## argD Acetylornithine aminotransferase, Bacillus subtilis [P36839]

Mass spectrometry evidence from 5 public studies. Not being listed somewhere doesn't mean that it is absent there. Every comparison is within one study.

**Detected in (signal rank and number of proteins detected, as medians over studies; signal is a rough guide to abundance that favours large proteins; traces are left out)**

- pellicle biofilm: #260 of 2500 (1 study)
- cultured cells: #370 of 1600 (3 studies, 170 to 400)
- spores: #880 of 1800 (1 study)

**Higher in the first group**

- Bacillus subtilis 168 cells grown in LB; transition phase vs late exponential phase, wild type: 11-fold (n=4)
- Bacillus subtilis 168 cells grown in LB; ymcA deletion vs wild type, late exponential phase: 1.9-fold (n=4)

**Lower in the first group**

- Bacillus subtilis cultures grown in LB medium at 37 °C; 60 min at 54 °C vs before heat shock, wild type: 2.6-fold (n=3)
- Bacillus subtilis cultures grown in LB medium at 37 °C; 30 min at 54 °C vs before heat shock, ymcA deletion: 1.8-fold (n=3)
- Bacillus subtilis cultures grown in LB medium at 37 °C; 60 min at 54 °C vs before heat shock, ymcA deletion: 2.5-fold (n=3)